# CTHT_0020000 (40S ribosomal protein S20-like protein) in Chaetomium thermophilum

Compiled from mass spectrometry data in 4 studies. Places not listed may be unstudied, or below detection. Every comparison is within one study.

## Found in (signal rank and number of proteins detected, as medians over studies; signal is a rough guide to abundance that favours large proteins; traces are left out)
cultured cells | #25 of 5000 (1 study)
mycelium | #1000 of 3700 (1 study)

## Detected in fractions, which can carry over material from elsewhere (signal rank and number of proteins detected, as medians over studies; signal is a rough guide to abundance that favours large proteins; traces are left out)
cultured cells, high-molecular-weight SEC fractions | #89 of 3000 (1 study)

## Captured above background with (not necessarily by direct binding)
Naa15 pull-down vs untagged wild-type control, in IgG-Sepharose TAP pull-outs from mycelium of Chaetomium thermophilum: 2.8-fold (n=3)